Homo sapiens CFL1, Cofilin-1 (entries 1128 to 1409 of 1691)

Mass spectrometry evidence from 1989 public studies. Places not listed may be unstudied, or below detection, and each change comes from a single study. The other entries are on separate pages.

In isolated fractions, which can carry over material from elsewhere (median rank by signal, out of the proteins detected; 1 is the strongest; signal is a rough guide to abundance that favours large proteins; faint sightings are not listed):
- HaCaT cells, culture medium — rank 52 of 1100 (3 studies, 27 to 61)
- breast cancer bone metastatic cells, Dact1 condensates — rank 52 of 1100 (1 study)
- colorectal cancer cell lines, culture medium — rank 100 of 4100 (1 study)
- myotubes, culture medium — rank 81 of 2500 (1 study)
- IMR-90 cells, soluble fraction — rank 140 of 7100 (1 study)
- T cells, extracellular vesicles — rank 39 of 560 (1 study)
- tumoroids, culture medium — rank 46 of 760 (1 study)
- HBEC34-KT cells, culture medium — rank 62 of 1400 (1 study)
- substantia nigra, neuromelanin granules — rank 71 of 1800 (1 study)
- frontal cortex, sarkosyl-insoluble fraction — rank 64 of 1400 (2 studies, 35 to 94)
- NCCIT cells, membranes — rank 100 of 3400 (1 study)
- MCF10A cells, extracellular vesicles — rank 50 of 820 (4 studies, 23 to 70)
- SH-SY5Y cells, extracellular neuromelanin-like granules — rank 76 of 1900 (1 study)
- HL-60 cells, nucleus — rank 70 of 1600 (2 studies, 66 to 74)
- Jurkat cells, SMA-resistant membranes — rank 68 of 1500 (1 study)
- neutrophils, neutrophil extracellular traps — rank 36 of 400 (2 studies, 35 to 37)
- BJ fibroblasts, protein aggregates — rank 70 of 1500 (1 study)
- HEK293T cells, mitochondria — rank 96 of 2800 (2 studies, 82 to 110)
- liver, S9 fraction — rank 54 of 850 (1 study)
- amniotic epithelial cells, culture medium — rank 56 of 890 (1 study)
- spinal cord, synaptoneurosomes — rank 140 of 5500 (1 study)
- placenta, culture medium — rank 36 of 360 (1 study)
- CD8+ T cell blasts, extracellular vesicles — rank 16 of 71 (1 study)
- Caco-2 cells, extracellular vesicles — rank 78 of 1700 (1 study)
- skin fibroblasts, extracellular vesicles — rank 44 of 520 (1 study)
- J82 cells, extracellular matrix — rank 40 of 430 (1 study)
- bronchial epithelial cells, mucus — rank 120 of 4000 (1 study)
- K562 cells, lysosomes — rank 120 of 3700 (1 study)
- H3255 cells, culture medium — rank 57 of 840 (1 study)
- nasal epithelial cells, mucus — rank 120 of 4000 (1 study)
- SH-SY5Y cells, mitochondria — rank 110 of 3000 (1 study)
- PANC-1 cells, culture medium — rank 80 of 1600 (3 studies, 19 to 220)
- induced pluripotent stem cells, mitochondria-enriched membranes — rank 120 of 3300 (1 study)
- ascites, extracellular vesicles — rank 79 of 1500 (1 study)
- aorta, heparin cation exchange peak — rank 89 of 1900 (1 study)
- iPSC-derived cortical neurons, insoluble fraction — rank 120 of 3200 (1 study)
- HEK293 cells, soluble fraction — rank 140 of 4300 (1 study)
- HEK293F cells, nucleus — rank 150 of 5100 (1 study)
- RPE1 cells, DNA-protein cross-links — rank 97 of 2200 (1 study)
- MDA-MB-468 cells, culture medium — rank 100 of 2400 (1 study)
- endometrial stromal cells, culture medium — rank 52 of 620 (1 study)
- HCT116 cells, cytoplasm — rank 120 of 3000 (2 studies, 30 to 200)
- K562 cells, lysosomal insoluble fraction — rank 130 of 3600 (1 study)
- hippocampus, extracellular vesicles — rank 64 of 870 (1 study)
- dental pulp stem cells, culture medium — rank 100 of 2300 (1 study)
- A549 cells, cytosol — rank 32 of 210 (1 study)
- lung microvascular endothelial cells, culture medium — rank 38 of 300 (1 study)
- MCF-7 cells, culture medium — rank 54 of 580 (1 study)
- PC-3 cells, extracellular vesicles — rank 71 of 1000 (3 studies, 30 to 180)
- NALM-6 cells, SMA-resistant membranes — rank 55 of 580 (1 study)
- aorta, whole extract — rank 81 of 1200 (1 study)
- 1411H cells, culture medium — rank 73 of 990 (1 study)
- H522 cells, culture medium — rank 82 of 1300 (1 study)
- PC-3 cells, membranes — rank 160 of 4600 (1 study)
- Wharton's jelly mesenchymal stem cells, culture medium — rank 26 of 120 (1 study)
- U2OS cells, microtubule-enriched residue — rank 130 of 2800 (1 study)
- HEK293T cells, virus-like particles — rank 23 of 93 (1 study)
- mesenchymal stem cells, culture medium — rank 74 of 950 (1 study)
- A549 cells, early endosomes (Homo sapiens with Influenza A virus) — rank 210 of 7400 (1 study)
- HEK293T cells, culture medium — rank 96 of 1600 (1 study)
- HCC4018 cells, culture medium — rank 94 of 1500 (1 study)
- YTS-1 cells, extracellular vesicles — rank 50 of 410 (1 study)
- wound fluid, peptides below 30 kDa — rank 26 of 110 (1 study)
- LNCaP cells, extracellular vesicles — rank 150 of 3800 (1 study)
- fibroblasts, virions (human cytomegalovirus with Homo sapiens) — rank 50 of 400 (1 study)
- COLO 205 cells, extracellular vesicles — rank 120 of 2100 (1 study)
- cardiac progenitor cells, extracellular vesicles — rank 78 of 960 (2 studies, 62 to 95)
- amniotic mesenchymal stem cells, culture medium — rank 79 of 970 (1 study)
- LN-18 cells, culture medium — rank 58 of 510 (1 study)
- A549 cells, late endosomes (Homo sapiens with Influenza A virus) — rank 220 of 7200 (1 study)
- K562 cells, extracellular vesicles — rank 110 of 1700 (2 studies, 100 to 110)
- HEK293T cells, extracellular vesicles — rank 130 of 2300 (4 studies, 96 to 140)
- cerebral cortex, insoluble fraction — rank 90 of 1200 (1 study)
- MDA-MB-231 cells, exosomes — rank 60 of 530 (1 study)
- blood plasma, extracellular vesicles — rank 73 of 780 (12 studies, middle half 67 to 96)
- H1975 cells, culture medium — rank 79 of 920 (2 studies, 47 to 110)
- amniotic fluid, extracellular vesicles — rank 150 of 3400 (3 studies, 110 to 200)
- bone marrow, extracellular vesicles — rank 81 of 950 (1 study)
- MM.1S cells, cell surface — rank 140 of 2900 (1 study)
- prefrontal cortex, extracellular vesicles — rank 76 of 820 (1 study)
- SK-N-AS cells, plasma membrane — rank 180 of 4400 (1 study)
- MDA-MB-231 cells, sheddome supernatant — rank 120 of 2100 (1 study)
- kidney machine perfusate, depleted of abundant proteins — rank 67 of 600 (1 study)
- T-47D cells, extracellular vesicles — rank 72 of 690 (1 study)
- H2228 cells, culture medium — rank 100 of 1300 (1 study)
- iPSC-derived cardiac fibroblast matrix, decellularized extracellular matrix — rank 210 of 5700 (1 study)
- brain microvascular endothelial cells, extracellular vesicles (Homo sapiens with Escherichia coli) — rank 96 of 1200 (1 study)
- bone marrow mesenchymal stem cells, culture medium — rank 76 of 760 (2 studies, 54 to 99)
- MHCC97L cells, extracellular vesicles — rank 110 of 1500 (1 study)
- T128 cells, cell surface — rank 150 of 2800 (1 study)
- RPE-1 cells, culture medium — rank 46 of 270 (2 studies, 7 to 86)
- T98G cells, culture medium — rank 60 of 450 (1 study)
- H69AR cells, membranes — rank 82 of 830 (1 study)
- hippocampus, extracellular matrix — rank 64 of 500 (1 study)
- stem cells from human exfoliated deciduous teeth, culture medium — rank 130 of 2100 (1 study)
- MT-2 cells, extracellular vesicles (Homo sapiens with human T-lymphotropic virus 1) — rank 69 of 570 (1 study)
- stomach, ultrafiltrate fraction (<10 kDa) — rank 59 of 410 (1 study)
- cancer-associated fibroblasts, culture medium — rank 140 of 2300 (2 studies, 100 to 170)
- L363 cells, cell surface — rank 160 of 3000 (1 study)
- Jurkat cells, nucleus — rank 130 of 1900 (1 study)
- N/TERT keratinocytes, culture medium — rank 80 of 740 (1 study)
- Kelly cells, culture medium — rank 78 of 690 (1 study)
- glioblastoma cells, mitochondria-associated membranes — rank 260 of 7500 (1 study)
- colorectal cancer organoids, culture medium — rank 180 of 3700 (1 study)
- fetal cortex cerebroids, insoluble extracellular matrix fraction — rank 150 of 2500 (1 study)
- dermal fibroblasts, culture medium — rank 120 of 1500 (2 studies, 100 to 130)
- pancreatic cancer cell lines, nucleus — rank 160 of 2800 (1 study)
- Huh7 cells, cytoplasm — rank 230 of 5700 (1 study)
- H1299 cells, nuclear inclusions — rank 180 of 3300 (1 study)
- HEK293 cells, cytosol — rank 140 of 2200 (2 studies, 63 to 220)
- SK-OV-3 cells, extracellular vesicles — rank 100 of 1200 (1 study)
- CD14+ monocytes, cell surface — rank 68 of 500 (1 study)
- HL-60 cells, SMA-resistant membranes — rank 110 of 1400 (1 study)
- HPDE cells, culture medium — rank 140 of 2000 (1 study)
- K562 cells, mitochondria insoluble fraction — rank 160 of 2700 (1 study)
- NB-19 cells, culture medium — rank 85 of 750 (1 study)
- HEK293 cells, Sarkosyl-soluble fraction — rank 180 of 3300 (1 study)
- spinal cord, insoluble fraction — rank 82 of 690 (1 study)
- platelet releasate, secreted proteins — rank 41 of 170 (1 study)
- lung, soluble fraction — rank 150 of 2300 (1 study)
- AC16 cells, extracellular vesicles — rank 140 of 2000 (1 study)
- retina, lysis buffer extract — rank 210 of 4400 (1 study)
- Jurkat cells, extracellular vesicles — rank 180 of 3100 (2 studies, 83 to 280)
- caudate nucleus, extracellular vesicles — rank 96 of 840 (1 study)
- RL95-2 cells, extracellular vesicles — rank 130 of 1400 (1 study)
- cingulate gyrus, sarkosyl-insoluble fraction — rank 110 of 1100 (1 study)
- SUIT-2 cells, culture medium — rank 150 of 1900 (1 study)
- IMR-90 cells, lysosomes — rank 120 of 1300 (1 study)
- keratinocytes, culture medium — rank 130 of 1400 (2 studies, 80 to 170)
- HEK293 cells, mitochondria — rank 180 of 2900 (7 studies, 79 to 480)
- N/TERT keratinocytes, cell surface — rank 180 of 2800 (1 study)
- skin, cellular extract — rank 130 of 1500 (1 study)
- MHCCLM3 cells, extracellular vesicles — rank 130 of 1500 (1 study)
- brain tumor, extracellular matrix — rank 63 of 340 (1 study)
- musculoskeletal amyloidoma, Congo red-positive regions — rank 55 of 260 (1 study)
- hTERT-RPE1 cells, culture medium — rank 80 of 540 (1 study)
- U251 cells, culture medium — rank 49 of 200 (1 study)
- U2OS cells, nucleus — rank 170 of 2300 (2 studies, 80 to 260)
- HCT116 cells, membranes — rank 200 of 3100 (2 studies, 43 to 350)
- parietal cortex, extracellular matrix — rank 86 of 590 (1 study)
- MIHA cells, extracellular vesicles — rank 150 of 1800 (1 study)
- fibroblasts, culture medium — rank 82 of 510 (2 studies, 50 to 110)
- primary NK cells, extracellular vesicles — rank 150 of 1700 (1 study)
- HepG2 cells, mitochondria — rank 150 of 1700 (1 study)
- HCT116 cells, mitochondria — rank 200 of 2700 (1 study)
- A549 cells, culture medium — rank 200 of 2900 (2 studies, 13 to 390)
- SupT1 cells, virions (Homo sapiens with Human immunodeficiency virus 1) — rank 73 of 370 (1 study)
- blood plasma, depleted of abundant proteins — rank 160 of 1900 (6 studies, 91 to 310)
- hBMSC-TERT cells, culture medium — rank 51 of 180 (1 study)
- fibroblasts, organelles (Homo sapiens with Murine respirovirus) — rank 310 of 6700 (1 study)
- Ewing sarcoma xenograft tumors, plasma membrane (Homo sapiens with Mus musculus) — rank 160 of 1800 (1 study)
- HAP1 cells, mitochondria — rank 200 of 2700 (1 study)
- bone marrow mesenchymal stromal cells, culture medium — rank 130 of 1100 (2 studies, 63 to 190)
- K562 cells, mitochondria soluble fraction — rank 180 of 2200 (1 study)
- HEK293 cells, polysome fractions 9-10 — rank 210 of 2900 (1 study)
- fibroblasts, mitochondria — rank 190 of 2300 (1 study)
- salivary pellicle, pellicle — rank 82 of 450 (1 study)
- saliva, extracellular vesicles — rank 120 of 900 (2 studies, 110 to 120)
- HEK293 cells, nucleus — rank 140 of 1200 (1 study)
- pancreatic cancer cells, culture medium — rank 140 of 1300 (1 study)
- urine, extracellular vesicles — rank 140 of 1300 (10 studies, middle half 100 to 200)
- MIA PaCa-2 cells, cell surface — rank 150 of 1300 (1 study)
- SH-SY5Y cells, cell surface — rank 190 of 2300 (1 study)
- AsPC-1 cells, culture medium — rank 150 of 1300 (1 study)
- MCF-7 cells, extracellular vesicles — rank 150 of 1500 (6 studies, 24 to 240)
- HEK293 cells, extracellular vesicles — rank 110 of 770 (1 study)
- aortic valve, extracellular vesicles — rank 120 of 900 (1 study)
- trophectoderm stem cells, cell surface — rank 130 of 1000 (1 study)
- retina, RIPA buffer extract — rank 280 of 4600 (1 study)
- H1703 cells, culture medium — rank 140 of 1100 (1 study)
- blood vessel organoids, secretome — rank 94 of 510 (1 study)
- Man-13 embryonic stem cells, culture medium — rank 200 of 2300 (1 study)
- HCT116 cells, nucleoli — rank 130 of 970 (1 study)
- KBM-7 cells, chromatin — rank 240 of 3200 (1 study)
- cerebral cortex, sarkosyl-insoluble fraction — rank 180 of 1800 (1 study)
- pancreatic cancer stem cells, culture medium — rank 160 of 1400 (1 study)
- SW1573 cells, culture medium — rank 140 of 970 (1 study)
- gastric mucus, mucus — rank 140 of 970 (1 study)
- AGS cells, extracellular vesicles (Homo sapiens with Helicobacter pylori) — rank 170 of 1600 (1 study)
- MDA-MB-231 cells, perchloric acid-soluble fraction — rank 100 of 540 (1 study)
- cerebellum, extracellular matrix — rank 89 of 390 (1 study)
- U2OS cells, SDS-insoluble fraction — rank 140 of 1000 (1 study)
- stomach, ultrafiltrate below 10 kDa — rank 190 of 1700 (1 study)
- salivary pellicle, 3-min pellicle — rank 87 of 350 (1 study)
- fibroblasts, organelles — rank 380 of 6700 (1 study)
- REH cells, nucleus — rank 170 of 1400 (1 study)
- adipocytes, culture medium — rank 190 of 1600 (1 study)
- BxPC-3 cells, culture medium — rank 240 of 2600 (1 study)
- liver, RIPA-soluble fraction — rank 220 of 2200 (1 study)
- BEL-1 cells, cell surface — rank 230 of 2300 (1 study)
- SW480 cells, extracellular vesicles — rank 200 of 1600 (2 studies, 10 to 380)
- MRC-5 cells, membranes — rank 210 of 1800 (2 studies, 91 to 330)
- hemodialysis filter membrane eluate, eluate — rank 160 of 1000 (1 study)
- TOM-1 cells, cell surface — rank 240 of 2300 (1 study)
- Brodmann area 39 cortex, sarkosyl-insoluble fraction — rank 180 of 1200 (1 study)
- HEK293T cells, lysosomes — rank 260 of 2700 (1 study)
- prefrontal cortex, extracellular matrix — rank 94 of 350 (1 study)
- breast, extracellular matrix — rank 120 of 540 (1 study)
- MRC-5 cells, extracellular vesicles — rank 150 of 860 (2 studies, 120 to 180)
- REH cells, cell surface — rank 240 of 2300 (1 study)
- RS4;11 cells, cell surface — rank 270 of 2600 (1 study)
- dermal fibroblasts, extracellular matrix — rank 200 of 1400 (1 study)
- PANC-1 cells, cell surface — rank 200 of 1400 (1 study)
- H1650 cells, culture medium — rank 140 of 730 (1 study)
- MOLM-13 cells, mitochondria — rank 240 of 2100 (1 study)
- angular gyrus, Sarkosyl-soluble fraction — rank 340 of 4000 (1 study)
- fibroblasts, nucleus (Homo sapiens with Murine respirovirus) — rank 430 of 6600 (1 study)
- bronchoalveolar lavage fluid, depleted of abundant proteins — rank 190 of 1200 (2 studies, 160 to 220)
- A549 cells, nucleus — rank 210 of 1500 (1 study)
- wastewater, soluble fraction (Homo sapiens with Sus scrofa with Gallus gallus with Bos taurus with Rattus norvegicus with Mus musculus) — rank 140 of 620 (1 study)
- Huh7 cells, polysomes — rank 190 of 1100 (1 study)
- aorta, anion exchange early peak — rank 190 of 1200 (1 study)
- fibroblasts, nucleus — rank 460 of 6600 (1 study)
- aorta, anion exchange late peak — rank 200 of 1200 (1 study)
- AGS cells, extracellular vesicles — rank 220 of 1400 (1 study)
- AMO-1 cells, cell surface — rank 290 of 2600 (3 studies, 290 to 540)
- IMR-90 cells, insoluble fraction — rank 490 of 7300 (1 study)
- RPMI 8226 cells, cell surface — rank 310 of 2900 (2 studies, 280 to 350)
- atherosclerotic plaque, culture medium — rank 130 of 470 (1 study)
- HEK293T cells, FUS droplets — rank 290 of 2400 (1 study)
- lung fibroblasts, extracellular matrix — rank 170 of 850 (1 study)
- carotid atherosclerotic plaque, extracellular vesicles — rank 190 of 980 (2 studies, 130 to 240)
- KU812 cells, RNA-binding proteome — rank 230 of 1400 (1 study)
- T24 cells, extracellular matrix — rank 180 of 880 (1 study)
- coronary artery endothelial cells, nucleus — rank 210 of 1200 (1 study)
- endometrial tumor, extracellular vesicles — rank 190 of 900 (1 study)
- ARPE-19 cells, early endosomes — rank 320 of 2600 (1 study)
- leukocyte- and platelet-rich fibrin, culture medium — rank 190 of 900 (1 study)
- liver, RIPA-insoluble fraction — rank 250 of 1600 (1 study)
- substantia nigra pars compacta, neuromelanin granules — rank 220 of 1200 (1 study)
- MT-2 cells, culture medium (Homo sapiens with human T-lymphotropic virus 1) — rank 190 of 830 (1 study)
- HCT116 cells, nucleus — rank 340 of 2700 (3 studies, 120 to 690)
- BV-173 cells, cell surface — rank 330 of 2500 (1 study)
- UM-UC-3 cells, extracellular matrix — rank 170 of 650 (1 study)
- KOPN-8 cells, cell surface — rank 310 of 2100 (1 study)
- HEK293 cells, polysome fractions 11-20 — rank 320 of 2300 (1 study)
- EBV B lymphoblastoid cells, cell surface — rank 350 of 2700 (1 study)
- pancreatic stellate cells, cell surface — rank 290 of 1800 (1 study)
- DiFi cells, extracellular nanoparticles — rank 250 of 1300 (1 study)
- myeloma plasma cells, cell surface — rank 310 of 2000 (1 study)
- blood, depleted of abundant proteins — rank 230 of 1100 (1 study)
- glomerulus, cellular fraction — rank 340 of 2300 (1 study)
- Caco-2 cells, membranes — rank 360 of 2600 (1 study)
- keratinocytes, integrin adhesion complexes — rank 270 of 1500 (1 study)
- primary hepatocytes, culture medium — rank 220 of 870 (1 study)
- myoblasts, membranes — rank 410 of 3000 (1 study)
- prefrontal cortex, large extracellular vesicles — rank 250 of 1100 (1 study)
- breast adipose tissue, extracellular vesicles — rank 370 of 2300 (1 study)
- SUP-B15 cells, cell surface — rank 380 of 2300 (1 study)
- HEK293F cells, sucrose cushion pellet — rank 350 of 2000 (1 study)
- trophectoderm stem cells, nanovesicles — rank 350 of 2100 (1 study)
- ARH-77 cells, cell surface — rank 390 of 2500 (1 study)
- liver, low-speed pellet — rank 470 of 3600 (1 study)
- HFFF-TERT fibroblasts, cell surface — rank 350 of 1900 (2 studies)
- lung, insoluble fraction — rank 300 of 1400 (1 study)
- cerebral cortex, microvessels — rank 640 of 6100 (1 study)
- HAP1 cells, nucleus — rank 420 of 2400 (1 study)
- SEM cells, cell surface — rank 420 of 2400 (1 study)
- RPE-1 cells, cell-derived extracellular matrix — rank 300 of 1200 (1 study)
- MIA PaCa-2 cells, membranes — rank 420 of 2300 (1 study)
- NCI-H358 cells in decellularized lung scaffold, extracellular matrix extract (Homo sapiens with Rattus norvegicus) — rank 480 of 3000 (1 study)
- kidney tubulointerstitium, extracellular matrix-enriched fraction — rank 350 of 1500 (1 study)
- blood serum, depleted of abundant proteins — rank 290 of 980 (2 studies, 250 to 320)
- HEK293 cells, exported nanoparticle-condensate complexes — rank 460 of 2500 (1 study)
- plasma cells, cell surface — rank 590 of 3500 (1 study)
- skin, amyloid fibril extract — rank 440 of 1900 (1 study)
- NCI-H358 tumoroids, extracellular matrix extract — rank 510 of 2500 (1 study)
- breast fibroblasts, extracellular vesicles — rank 450 of 1900 (1 study)
- RPE1 cells, chromatin — rank 700 of 4600 (1 study)
- HEK293T cells, microsomes — rank 880 of 6400 (1 study)
- lung, extracellular vesicles — rank 480 of 1800 (1 study)
- ARPE-19 cells, late endosomes — rank 580 of 2400 (1 study)
- K562 cells, mitochondria — rank 680 of 3100 (1 study)
- HF-TERT fibroblasts, cell surface (Homo sapiens with human cytomegalovirus) — rank 510 of 1700 (1 study)
- HEK293 cells, chromatin — rank 830 of 4500 (1 study)
- liver, microsomes — rank 780 of 3800 (1 study)
- mesenchymal stromal cells, extracellular vesicles — rank 620 of 2200 (1 study)
- retinal pigment epithelium, mitochondria-enriched fraction — rank 960 of 4100 (1 study)
- metastatic melanoma tissue, extracellular vesicles — rank 1300 of 6000 (1 study)
- rhabdomyosarcoma cells, membranes — rank 1200 of 4500 (1 study)
- angular gyrus, sarkosyl-insoluble fraction — rank 2200 of 7500 (1 study)

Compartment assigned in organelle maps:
- cytoplasm — MRC-5 cells, fibroblasts